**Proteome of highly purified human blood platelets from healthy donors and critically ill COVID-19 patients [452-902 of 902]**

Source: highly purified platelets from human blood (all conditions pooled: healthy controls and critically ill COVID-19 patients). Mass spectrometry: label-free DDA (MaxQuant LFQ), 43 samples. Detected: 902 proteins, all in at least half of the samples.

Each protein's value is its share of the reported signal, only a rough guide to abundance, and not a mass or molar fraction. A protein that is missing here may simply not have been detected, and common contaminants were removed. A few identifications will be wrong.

rank,gene,abundance (ppm)
452,HNRNPK,160
453,PLEC,160
454,EMD,160
455,BCAP31,160
456,JAM3,160
457,RALB,160
458,NCK2,150
459,ZNF185,150
460,LRBA,150
461,WAS,150
462,AARS1,150
463,CAMK1,150
464,RANBP1,150
465,ADH5,150
466,UGGT1,150
467,FLII,150
468,WASF2,150
469,BID,150
470,PYGL,150
471,UQCRC1,150
472,YARS1,150
473,NEDD8,150
474,HADH,150
475,TPP2,150
476,CPT1A,150
477,TXNDC5,150
478,PROS1,150
479,MAPK1,150
480,RAP1GAP2,150
481,XPNPEP1,150
482,AP1M1,150
483,PHB1,150
484,RAB5C,150
485,PSMA3,150
486,SAR1A,150
487,ECH1,150
488,LAP3,150
489,HPRT1,140
490,TMEM40,140
491,PPP2CA/PPP2CB,140
492,TOR4A,140
493,OSTF1,140
494,PAK2,140
495,CCS,140
496,CNDP2,140
497,RAB32,140
498,EML2,140
499,UQCRC2,140
500,PTPA,140
501,TMED10,140
502,COPG1,140
503,COPB2,140
504,NIPSNAP3A,140
505,TRIM58,140
506,COX5A,140
507,EIF2S1,140
508,ATP6V1B2,140
509,GOT2,130
510,CACYBP,130
511,ISOC1,130
512,AHCY,130
513,ACLY,130
514,TMED7,130
515,OTUB1,130
516,LYN,130
517,MT-CO2,130
518,PFKL,130
519,RASGRP2,130
520,VAPB,130
521,HSPA4,130
522,ABHD16A,130
523,GATD3,130
524,ACADVL,130
525,NHLRC2,130
526,VAMP8,130
527,ETFA,130
528,PRKCD,130
529,SERPINH1,120
530,MOB1A/MOB1B,120
531,ICAM2,120
532,CHMP4B,120
533,GSPT1,120
534,PCYOX1L,120
535,DPP3,120
536,SPTB,120
537,CBR1,120
538,ATIC,120
539,CAND1,120
540,ANXA5,120
541,NBEAL2,120
542,NCKAP1,120
543,SULT1A1/SULT1A2,120
544,PRKACB,120
545,RAB2A,120
546,COPA,120
547,NME1,120
548,ASAP2,120
549,MPST,120
550,ATP5MG,120
551,IPO7,120
552,TARS1,120
553,SYK,120
554,MCU,120
555,EIF4B,120
556,VAMP3/VAMP2,120
557,CASP3,110
558,PGM2,110
559,ANO6,110
560,PSMB1,110
561,GARS1,110
562,DLD,110
563,NPEPPS,110
564,GRHPR,110
565,AP1G1,110
566,TOM1L2,110
567,SARS1,110
568,LRRC59,110
569,WARS1,110
570,CMIP,110
571,USO1,110
572,ARCN1,110
573,PSMA4,110
574,MINDY1,110
575,COPZ1,110
576,PRKG1,110
577,GNAZ,110
578,PURA,110
579,UBE2O,110
580,SSBP1,110
581,ADD3,110
582,PTPN1,110
583,IMPA1,110
584,SEC22B,110
585,ATP5F1C,110
586,MAVS,110
587,GLUD1/GLUD2,110
588,COPB1,110
589,BLVRA,110
590,GMPR,100
591,KIAA0513,100
592,DCTN1,100
593,PPP3CA,100
594,VPS35,100
595,UNC45A,100
596,RGCC,100
597,TMED9,100
598,PLEKHO2,100
599,SPTBN1,100
600,GSS,100
601,CKAP5,100
602,TFG,100
603,SDHA,100
604,ABHD14B,99
605,HSD17B10,99
606,C1QBP,99
607,PRDX2,99
608,CLINT1,98
609,DNM2,98
610,GNA13,97
611,ELOC,97
612,RAP2B,97
613,PSMA2,97
614,KIF5B,96
615,DDB1,95
616,SH3GL1,95
617,CNST,94
618,PSME2,94
619,EIF4G1,94
620,TBC1D13,94
621,NAPRT,94
622,ERAP1,93
623,LMAN1,93
624,ANXA3,93
625,SH3GLB1,93
626,APEH,92
627,LMAN2,92
628,AP2B1,92
629,UROD,92
630,PSMB6,92
631,APOE,92
632,MESD,91
633,AK3,91
634,DLST,91
635,PHB2,90
636,HARS1,90
637,EEF2,90
638,UBE2K,89
639,RENBP,89
640,PDHB,89
641,ANXA11,89
642,PPP1R12A,89
643,ACOX1,88
644,OLA1,88
645,ATP5PB,88
646,SNAP29,88
647,GTPBP2,87
648,FLOT2,87
649,CNPY2,87
650,VTN,86
651,SERPINA1,86
652,PABPC1,86
653,COPS4,86
654,IMMT,86
655,SLMAP,86
656,MAPK14,86
657,PRKCA,85
658,ALDH16A1,85
659,APP,84
660,GLRX3,84
661,DNAJB11,83
662,BOLA2,83
663,PRUNE1,83
664,ACADM,83
665,SNX2,82
666,CD226,82
667,PGRMC2,82
668,TPD52L2,80
669,TAPBP,79
670,SEC31A,78
671,RAB6C/RAB6D,78
672,PAFAH1B2,78
673,HCLS1,78
674,DCTN3,78
675,AP2A1,78
676,ASAH1,77
677,XPO1,77
678,DDX6,77
679,RAD23B,76
680,DAPP1,76
681,SEC23A,76
682,PAICS,75
683,ARAP1,75
684,SYNCRIP,75
685,GET3,75
686,AKR1A1,74
687,CTSW,74
688,PSMB8,74
689,STAT5B,74
690,APMAP,74
691,TUBB2B/TUBB2A,73
692,RAP1GDS1,73
693,FDPS,73
694,PTPN11,72
695,GPX4,72
696,RAB6A,72
697,GUCY1B1,72
698,C1orf198,72
699,VWA5A,71
700,GBE1,71
701,ETF1,71
702,NENF,71
703,PEPD,71
704,CLIP2,71
705,PFDN2,71
706,DOK1,70
707,SSR1,70
708,TAOK3,69
709,SCCPDH,69
710,APPL2,69
711,ATL3,69
712,USP5,69
713,VAMP7,69
714,RUVBL1,68
715,PSMB4,68
716,SEC24C,67
717,IPO5,67
718,ECHS1,67
719,PPP6C,67
720,STK4,66
721,RTN2,66
722,EPS15,66
723,RAB18,66
724,ECE1,65
725,MAGED2,65
726,SCFD1,65
727,ASAP1,65
728,TOLLIP,65
729,ADD1,65
730,CERS2,64
731,EIF4H,64
732,COPS8,64
733,PPP1R7,64
734,FLOT1,63
735,GIT1,63
736,SDHB,63
737,IDH3A,63
738,PDE3A,62
739,SNX12,62
740,ACAT2,62
741,ACOT7,61
742,SKP1,61
743,DDT/DDTL,61
744,STRN3,60
745,ACO1,60
746,PSMD12,59
747,TSN,59
748,IRAG1,59
749,AIFM1,59
750,COPS6,59
751,ZMPSTE24,58
752,PSMD4,58
753,MOB4,58
754,FKBP2,58
755,MVP,58
756,SFXN3,57
757,SRGN,57
758,DHRS7,57
759,CSE1L,57
760,NPLOC4,56
761,LYPLAL1,56
762,PTBP1,56
763,TKFC,56
764,PSMC6,56
765,GLOD4,56
766,RRAS,55
767,WBP2,55
768,AGPS,55
769,HMGCL,55
770,PSMB9,55
771,FYN,54
772,PLIN3,54
773,NSFL1C,54
774,MYO18A,54
775,GLO1,53
776,DAB2,53
777,STK38,53
778,FKBP3,53
779,GMPPB,52
780,VIM,52
781,PTPN18,52
782,NDUFV2,52
783,RABGAP1,52
784,FN1,52
785,PLCG2,51
786,LAMTOR3,51
787,PSMC3,50
788,FKBP5,50
789,CYB5B,49
790,PPA1,49
791,TSG101,49
792,LIMA1,48
793,SNTB1,48
794,ANK1,47
795,ITPR1,47
796,SMTN,47
797,SNX6,47
798,NCKIPSD,46
799,OXCT1,46
800,BSG,46
801,TAP1,45
802,PPCS,44
803,RAB21,44
804,XPO7,44
805,UBR4,44
806,EIF3B,43
807,STRN,43
808,PLCB2,42
809,FAM177A1,42
810,HSPH1,42
811,COPE,42
812,PLS3,42
813,STXBP5,42
814,PTK2,41
815,NCKAP1L,41
816,NUCB2,41
817,EIF4E,41
818,TEX264,40
819,CYC1,40
820,UBE2M,40
821,RPS12,40
822,EIF4G2,40
823,CPNE1,39
824,FIS1,39
825,GPS1,39
826,ABRACL,39
827,PSMD7,39
828,ATP6V1E1,39
829,HLA-E,39
830,PDCD6,39
831,GOT1,39
832,SERPINA3,38
833,PSMC4,38
834,PSMD2,37
835,TXNDC12,37
836,ABHD10,37
837,ESYT2,37
838,MTSS1,36
839,QARS1,36
840,PSMD13,36
841,RAB37,36
842,TSPAN33,36
843,HPCAL1/HPCA,36
844,CRYL1,36
845,STX12,36
846,NAP1L4,35
847,SHMT2,35
848,RTCB,34
849,SCAMP3,34
850,USP47,33
851,MTDH,33
852,LTA4H,33
853,PMVK,33
854,PSMD11,33
855,SLFN14,32
856,ACSL4,32
857,MACF1,32
858,TAOK1,32
859,PLA2G4A,32
860,ABLIM3,30
861,ADSL,30
862,PSMD3,30
863,DYNC1H1,29
864,RASA1,29
865,ANXA4,29
866,GALK1,28
867,ZZEF1,28
868,LAMTOR1,28
869,RAB5B,27
870,MTMR12,27
871,CDC42BPB,27
872,UQCRB,27
873,HACD4,26
874,FGFR1OP2,26
875,S100A6,26
876,GART,26
877,CD109,25
878,AP3D1,24
879,TSC22D4,24
880,UTRN,24
881,FARSB,24
882,C3,23
883,VARS1,23
884,SERPINE1,23
885,EIF3L,23
886,MYO1C,23
887,RARS1,22
888,CAD,22
889,GLB1,22
890,COPS7A,22
891,NAXE,22
892,CAB39,21
893,STAT1,21
894,KTN1,20
895,EML3,19
896,ERBIN,19
897,OPA1,17
898,NDUFS1,17
899,HNRNPF/HNRNPH1,16
900,PDK1,16
901,EIF2S2,15
902,YKT6,15